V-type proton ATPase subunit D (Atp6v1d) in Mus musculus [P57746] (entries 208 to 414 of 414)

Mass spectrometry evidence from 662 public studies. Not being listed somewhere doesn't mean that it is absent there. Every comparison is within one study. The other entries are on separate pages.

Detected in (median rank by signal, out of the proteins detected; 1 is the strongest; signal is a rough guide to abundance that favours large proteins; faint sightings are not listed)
- Hepa 1-6 cells; #2700 of 6100 (2 studies, 2400 to 3100)
- blood basophils; #2100 of 3700 (1 study)
- back skin; #2100 of 3600 (1 study)
- subcutaneous white adipose tissue; #2800 of 6100 (3 studies, 1900 to 3100)
- mammary xenograft tumor (Homo sapiens with Mus musculus); #3200 of 8100 (1 study)
- CD4+ T cells; #3000 of 7100 (7 studies, 2200 to 3400)
- marginal zone B cells; #2500 of 4900 (1 study)
- splenic marginal zone B cells; #2500 of 4900 (1 study)
- CGR8 cells; #2800 of 6000 (1 study)
- skin fibroblasts; #2700 of 5400 (1 study)
- right atrium; #2700 of 5500 (1 study)
- Ba/F3 cells; #2700 of 5300 (2 studies, 2200 to 3200)
- left ventricle; #2600 of 4900 (3 studies, 2000 to 3200)
- Pfa1 cells; #2300 of 4100 (1 study)
- Paneth cells (Mus musculus with Salmonella enterica); #2500 of 4600 (1 study)
- liver endothelial cells; #2400 of 4100 (1 study)
- skeletal muscle; #2300 of 3800 (7 studies, 1600 to 3300)
- podocytes; #2200 of 3500 (1 study)
- Paneth cells; #2500 of 4600 (1 study)
- muscle; #2200 of 3500 (1 study)
- liver; #2700 of 5500 (53 studies, middle half 2300 to 3200)
- B cells; #2900 of 6000 (3 studies, 2100 to 3900)
- pancreatic cancer cells; #3200 of 7100 (1 study)
- gastrocnemius muscle; #2200 of 3500 (2 studies, 1200 to 3300)
- proximal colon; #2900 of 5900 (1 study)
- cytotoxic T cells; #3100 of 6600 (5 studies, 2800 to 3500)
- heart left ventricle; #2700 of 5000 (3 studies, 2600 to 2700)
- soleus muscle; #2700 of 4800 (3 studies, 2400 to 3600)
- spleen B cells; #3000 of 5900 (2 studies, 2900 to 3100)
- hepatocytes; #3200 of 6600 (3 studies, 1200 to 4100)
- blood progenitor cells; #3500 of 8300 (1 study)
- spinal cord neural stem cells; #2900 of 5400 (1 study)
- glomerular endothelial cells; #2500 of 4000 (1 study)
- NCU10K cells; #2400 of 3600 (1 study)
- distal colon; #3000 of 6000 (1 study)
- naive CD8+ T cells; #2600 of 4300 (1 study)
- fibroblasts; #3500 of 7900 (1 study)
- colon epithelium (Mus musculus with Citrobacter rodentium); #3200 of 6300 (1 study)
- right ventricle; #2800 of 5100 (1 study)
- heart; #2800 of 4800 (11 studies, middle half 2300 to 3100)
- iKras PDAC cells; #2900 of 5100 (1 study)
- Hoxb8 progenitor cells; #2800 of 4800 (1 study)
- muscle stem cells; #3100 of 5900 (2 studies, 2100 to 4100)
- cardiac outflow tract; #3200 of 6200 (1 study)
- mini-oocytes; #3200 of 6000 (1 study)
- diaphragm; #3200 of 6100 (1 study)
- pancreatic epithelial cells; #3000 of 5400 (1 study)
- cardiomyocytes; #3100 of 5800 (2 studies, 2500 to 3800)
- MutuDC cells; #3300 of 6400 (1 study)
- intestinal organoids; #3000 of 5300 (2 studies, 2800 to 3300)
- ileum; #3300 of 6100 (1 study)
- embryo head; #3700 of 7400 (1 study)
- bone marrow pro/pre-B cells; #2800 of 4200 (1 study)
- pancreatic cancer organoids; #3100 of 5100 (1 study)
- gastruloids; #3100 of 5000 (1 study)
- activated B cells; #3900 of 7800 (2 studies, 3600 to 4100)
- posterior presomitic mesoderm; #3800 of 7400 (1 study)
- CLU177 cells; #2800 of 4100 (1 study)
- somites; #3800 of 7500 (1 study)
- cecum; #2900 of 4200 (1 study)
- anterior presomitic mesoderm; #3900 of 7500 (1 study)
- small intestine epithelium; #3300 of 4900 (1 study)
- mIMCD-3 cells; #3200 of 4700 (1 study)
- MH22a cells; #3700 of 6300 (1 study)
- T cells; #3900 of 6800 (2 studies, 3600 to 4200)
- midbrain; #3400 of 5100 (1 study)
- ovary; #4300 of 7900 (1 study)
- head; #3800 of 5800 (1 study)
- E0771 cells; #3900 of 6000 (1 study)
- LLC cells; #3700 of 5500 (1 study)

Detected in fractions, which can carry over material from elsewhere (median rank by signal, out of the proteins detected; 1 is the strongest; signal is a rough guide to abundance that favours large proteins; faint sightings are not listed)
- bone marrow-derived dendritic cells, phagosomes; #60 of 2300 (1 study)
- RAW264.7 cells, phagosomes; #130 of 2800 (1 study)
- kidney, nuclear extract; #220 of 7200 (1 study)
- hippocampus, cytosol; #310 of 7800 (1 study)
- cerebellum, synaptic membranes; #240 of 3000 (1 study)
- cerebral cortex, cytosol; #400 of 8200 (1 study)
- hippocampus, synaptic membranes; #260 of 2900 (1 study)
- cortical neurons, membranes; #220 of 2100 (1 study)
- cerebral cortex, synaptoneurosomes; #370 of 5500 (2 studies, 350 to 400)
- striatum, synaptic membranes; #260 of 2700 (2 studies, 190 to 330)
- brain, synaptic vesicles; #290 of 3100 (1 study)
- prefrontal cortex, synaptic membranes; #290 of 3100 (1 study)
- kidney, integral membranes; #230 of 1700 (1 study)
- synaptosomes; #270 of 2300 (2 studies, 240 to 300)
- cortical neuron neurites, neurites; #390 of 4500 (1 study)
- cerebral cortex, synaptosomes; #470 of 6400 (2 studies, 380 to 550)
- hippocampus, P2 membrane fraction; #320 of 2900 (1 study)
- brain, synaptosomes; #270 of 1800 (1 study)
- hippocampus, synaptosomes; #440 of 4800 (5 studies, 210 to 550)
- striatum synaptosomes, synaptosomes; #330 of 2500 (1 study)
- inferior colliculus, synaptosome-enriched P2 fraction; #450 of 4700 (1 study)
- brain, extracellular vesicles; #360 of 2900 (2 studies, 110 to 600)
- cortical neuron soma, soma; #510 of 5800 (1 study)
- brain, synaptoneurosomes; #530 of 4300 (1 study)
- spinal cord, insoluble fraction; #560 of 3800 (1 study)
- cortical neurons, axons; #310 of 1100 (1 study)
- hippocampus, FACS-sorted mossy fiber synaptosomes; #470 of 2400 (1 study)
- cerebellar neurons, axons; #320 of 1100 (1 study)
- brain, mitochondria; #470 of 2400 (3 studies, 380 to 520)
- cerebral cortex, synaptic fraction; #400 of 1700 (1 study)
- GT1-7 cells, light organelle pellet; #580 of 3500 (1 study)
- hippocampus, autophagic vesicles; #430 of 1800 (1 study)
- retina, membranes; #650 of 4200 (1 study)
- brain, membranes; #680 of 4000 (2 studies, 400 to 950)
- cortical cultures, culture medium (Mus musculus with Human alphaherpesvirus 1); #580 of 2600 (1 study)
- hippocampus, soluble fraction; #440 of 1500 (1 study)
- bone marrow-derived macrophages, phagosomes; #530 of 2100 (1 study)
- kidney, extracted fraction; #560 of 2300 (1 study)
- GT1-7 cells, mitochondria; #700 of 3400 (1 study)
- retina photoreceptor segments, photoreceptor segments; #700 of 3000 (1 study)
- forebrain, integral membranes; #570 of 1900 (1 study)
- striatum, synaptosomes; #1200 of 7800 (1 study)
- frontal cortex, synaptosomes; #760 of 3100 (1 study)
- gonadal white adipocytes, culture medium; #1100 of 6900 (1 study)
- retina outer nuclear layer, outer nuclear layer; #780 of 3200 (1 study)
- brain and spinal cord, myelin; #930 of 4400 (1 study)
- cortical cultures, culture medium; #730 of 2500 (1 study)
- bone marrow, cytoplasm; #1300 of 7300 (1 study)
- bone marrow, membranes; #1800 of 8500 (1 study)
- small intestinal epithelial cells, membranes; #1700 of 6400 (1 study)
- lung, nuclear extract; #1800 of 7400 (1 study)
- brain microvessels, microvascular fragments; #2300 of 9100 (1 study)

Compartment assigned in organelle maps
- cytoplasm; liver

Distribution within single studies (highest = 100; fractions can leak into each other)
- brain 100, kidney 64, liver 14
- kidney 100, lung 25, thymus 15, spleen 14
- BV-2 cells 100, cultured microglia 74, microglia 9
- brain 100, kidney 78, liver 20
- brain 100, kidney 68, bone marrow 15, lung 13, down to heart 6
- dorsal spinal cord 100, paw skin 69, dorsal root ganglion 21, sciatic nerve 20
- fractions of neural stem cells: cytosol 100, whole 59, nucleus 19
- fractions of 4T1 cells: 2800 g pellet 100, large extracellular vesicles 51, blebbisomes 40, motile vesicles 35, down to small extracellular vesicles 27

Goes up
- trametinib plus nintedanib (3 days) vs untreated [secreted proteins in concentrated culture supernatant of mouse 9091 pancreatic cancer cells]: quantified only in 9091 day 3 (n=3)
- trametinib plus nintedanib (7 days) vs untreated [secreted proteins in concentrated culture supernatant of mouse 9091 pancreatic cancer cells]: quantified only in 9091 day 7 (n=3)
- mTOR inhibitor (2 days) vs normal E4.5 [single pre-implantation mouse embryos]: 2-fold (n=5)
- mTOR inhibitor (5 days) vs normal E4.5 [single pre-implantation mouse embryos]: 1.8-fold (n=4)
- 4 weeks vs 1 week of age [brain of C57BL/6J mice]: 2.4-fold (n=9)
- adenine-induced chronic kidney disease vs control diet, both vehicle-treated [tibial cortical bone of adult male C57BL/6JCrl mice with bone marrow removed]: 2.3-fold (n=5)
- 4 weeks high-fat diet then 4 weeks chow vs 8 weeks regular chow [epididymal visceral white adipose tissue of mice]: 2.9-fold (n=5)
- medium from Atg7 knockout adipocytes vs medium from wild type adipocytes, both on high-fat diet [medium conditioned for 24 h by gonadal white adipose tissue adipocytes from high-fat-diet-fed mice]: 1.6-fold (n=4)
- day 4 neutrophils vs day 0 progenitors, control cells [neutrophils differentiated from mouse Hoxb8 cells for 4 days vs mouse Hoxb8 cell-derived progenitors, before differentiation]: 4.5-fold (n=3)
- transfected Kdo2-lipid A (1 ng/mL, 24 h) vs untreated [immortalized bone-marrow-derived macrophages from mice]: 1.6-fold (n=3)
- Pam3CSK4 priming then transfected Kdo2-lipid A vs untreated [immortalized bone-marrow-derived macrophages from mice]: 1.8-fold (n=3)
- Pam3CSK4 priming then transfected lipid IVa vs untreated [immortalized bone-marrow-derived macrophages from mice]: 1.6-fold (n=3)
- 4 weeks vs 1 week of age [kidney of C57BL/6J mice]: 2.3-fold (n=10)
- Slc33a1 knockout with empty vector vs Slc33a1 cDNA add-back [Slc33a1 knockout KPK mouse lung cancer cells]: 1.4-fold (n=3)
- hepatocyte Tsc1 knockout vs wild type [livers of adult female mice after 24 h fasting]: 1.4-fold (n=4)
- hepatocyte Tsc1 knockout with RagA GTP vs wild type [livers of adult female mice after 24 h fasting]: 1.7-fold (n=4)
- high-fat diet vs regular chow diet, 3 months [liver of Ldlr-deficient mice]: 3-fold (n=6)
- high-fat diet vs regular chow diet, 6 months [liver of Ldlr-deficient mice]: 2-fold (n=6)
- liver-specific Lonp1 knockout vs wild type [liver of mice]: 2-fold (n=3)
- hepatocyte-specific Atg7 knockout vs control [cytoplasmic fraction of livers from 3-month-old C57BL/6 mice]: 1.7-fold
- HCC recurrence vs no recurrence [distant normal liver tissue of mice with hepatocellular carcinoma]: 2.1-fold (n=7)
- fast food-mimicking diet vs low-fat diet, both at 22 °C for 24 weeks [liver of adult male mice]: 1.6-fold (n=6)
- IgE and IL-4 vs untreated [cultured primary mouse mast cells]: 1.5-fold (n=4)
- day 21 vs day 7 of osteogenic differentiation [matrix vesicles isolated from extracellular matrix of MC3T3-E1 mouse osteoblast cultures]: 2.9-fold (n=3)
- osmotic stress (sucrose 450 mosm/L, 24 h) vs control medium, both mock transfected [mouse embryonic fibroblast (MEF) cells]: 3-fold (n=5)
- osmotic stress (sucrose 450 mosm/L, 24 h) vs control medium, both Bpgm knockdown [mouse embryonic fibroblast (MEF) cells]: 2.6-fold (n=5)
- APP NL-G-F knock-in vs wild type, 12 months old [CD11b-positive microglia isolated from cerebrum of mice]: 1.7-fold (n=3)
- E15.5 vs E14 [neocortex lysate of CD-1 mice]: 1.5-fold (n=3)
- Mettl9 knockout vs wild type [neural stem cells differentiated in culture from mouse E14 embryonic stem cells]: 1.6-fold (n=3)
- valinomycin vs vehicle [mouse NIH-3T3 fibroblasts]: 2.9-fold (n=3)
- postnatal day 15 vs day 10 [oocytes isolated from mouse ovaries]: 1.7-fold (n=6)
- beta-cell Vps41 knockout vs floxed control [pancreatic islets of female mice]: 1.6-fold (n=3)
- old vs young [back skin of mice]: 1.5-fold (n=4)
- cold (5 °C) vs thermoneutral (30 °C), 3 weeks [subcutaneous white adipose tissue of male C57BL/6J mice]: 1.6-fold (n=5)

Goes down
- Cmtr1 conditional knockout vs control [naive CD4 T cells from mouse lymph nodes, FACS sorted and activated for 20 h on plate-bound anti-CD3 and anti-CD28]: 1.3-fold (n=4)
- wild-type C. rodentium-attached cells (6 dpi) vs uninfected [EpCAM+ colonic epithelial cells sorted from distal colon of C57BL/6 mice]: 1.5-fold (n=3)
- day 3 vs day 0 of reprogramming, CYLD-deficient [mouse embryonic fibroblasts and early iPSC colonies during reprogramming with Yamanaka factors]: 1.6-fold (n=3)
- serum/LIF steady state vs 2iL ground state [mouse E14Tg2a embryonic stem cells]: 1.8-fold (n=3)
- wild-type Citrobacter rodentium infection vs uninfected [intestinal epithelial cells isolated from the colon of mice]: 1.5-fold (n=2)
- unilateral ureteral obstruction vs sham operation [kidney of adult mice]: 3.8-fold (n=5)
- p62 T352A knock-in vs p62 wild type, both with hepatocyte Atg7 knockout [cytoplasmic fraction of livers from 3-month-old C57BL/6 mice]: 1.7-fold
- Ndufs4 knockout vs non-targeting control [allograft tumors of mouse melanoma cells grown in C57BL/6 mice]: 1.4-fold (n=4)
- valinomycin with oleic acid vs valinomycin alone [mouse NIH-3T3 fibroblasts]: quantified only in Valinomycin (n=3)
- proximal tubule megalin deletion vs Cre-negative control, before cardiac arrest and CPR [24 h urine collections from adult LRP2(fl/fl);apoE-Cre mice]: 2.7-fold (n=2)

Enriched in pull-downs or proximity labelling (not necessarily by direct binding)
- anti-gephyrin DARPin-hFc 27G2 pull-down vs control DARPin E3_5-hFc pull-down [pull-downs with anti-gephyrin or control binders from cortex and hippocampus lysates of adult C57BL/6J mice]: quantified only in DARPin 27G2 (n=3, technical repeats)
- PSD95 turboID vs cytosolic turboID [streptavidin pull-downs of biotinylated proteins from mouse cortical neurons]: quantified only in PSD95 turboID (n=2)
- HA-ATP6V1B2 pull-down vs empty vector control [anti-HA pull-downs from SV40-immortalized mouse embryonic fibroblasts]: 25-fold (n=4)
- LysoTag lysosome IP vs mock IP, wild-type VPS35 [anti-HA pull-downs from immortalized mouse embryonic fibroblasts]: 22-fold (n=6)
- LysoTag lysosome IP vs mock IP, VPS35 D620N [anti-HA pull-downs from immortalized mouse embryonic fibroblasts]: 24-fold (n=6)
- LysoTag lysosome IP vs mock IP [anti-HA pull-downs from homozygous VPS35 D620N knock-in mouse embryonic fibroblasts]: 13-fold (n=6)
- TMEM192-3xHA anti-HA LysoIP vs untagged background, cells without human APOE [anti-HA lysosome immunoprecipitates from mouse Neuro-2a neuroblastoma cells]: 10-fold (n=3)
- TMEM192-3xHA anti-HA LysoIP vs untagged background, cells expressing human APOE3 [anti-HA lysosome immunoprecipitates from mouse Neuro-2a neuroblastoma cells]: 13-fold (n=3)
- TMEM192-3xHA anti-HA LysoIP vs untagged background, cells expressing human APOE4 [anti-HA lysosome immunoprecipitates from mouse Neuro-2a neuroblastoma cells]: 15-fold (n=3)
- B2 SINE 5' fragment RNA pull-down vs biotin-only pull-down [sciatic nerve axoplasm of mice, pulled down with biotinylated RNA]: 2.9-fold (n=3)
- B2 SINE 3' fragment RNA pull-down vs biotin-only pull-down [sciatic nerve axoplasm of mice, pulled down with biotinylated RNA]: 2.4-fold (n=3)

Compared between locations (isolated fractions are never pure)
- MoVes vs large EVs [extracellular vesicles from mouse 4T1 breast cancer cells]: 1.7-fold lower (n=3)
- brain capillary fraction vs whole brain lysate [Mus musculus]: 4.2-fold lower (n=4)
- isolated brain endothelial cells vs full brain tissue [Mus musculus]: 6.1-fold lower (n=4)
- GFP-positive interneurons vs GFP-negative cells, both sham [Mus musculus]: 2.2-fold lower (n=6)
- dorsal spinal cord vs dorsal root ganglia [Mus musculus]: 4.8-fold higher (n=6)
- kidney vs brain [Mus musculus]: 1.6-fold lower (n=2)
- kidney vs brain [Mus musculus]: 1.3-fold lower (n=2)
- kidney vs liver, ZT4 [Mus musculus nuclear extract]: 22-fold higher (n=3)
- kidney vs liver, ZT7 [Mus musculus nuclear extract]: 15-fold higher (n=3)
- kidney vs liver, ZT10 [Mus musculus nuclear extract]: 13-fold higher (n=3)
- abscess vs cortex, 4 days post infection [Mus musculus]: 3.9-fold lower (n=3)
- liver vs brain [Mus musculus]: 7.1-fold lower (n=2)
- liver vs brain [Mus musculus]: 5.2-fold lower (n=2)
- lung vs kidney [Mus musculus]: 4.4-fold lower (n=3)
- lung vs liver, ZT7 [Mus musculus nuclear extract]: 2.2-fold higher (n=3)
- nucleus vs whole cell input [mouse neural stem cells]: 3.1-fold lower (n=4)
- nucleus vs cytosol [mouse neural stem cells]: 5.5-fold lower (n=4)
- TIS vs parental cell lysate [Mus musculus T-cell blasts]: 6.2-fold lower (n=3)
- exosomes vs parental cell lysate [Mus musculus T-cell blasts]: 2.8-fold lower (n=3)
- TIS vs parental cell lysate [Mus musculus T-cell blasts]: 3-fold lower (n=3)
- exosomes vs parental cell lysate [Mus musculus T-cell blasts]: 3.1-fold lower (n=3)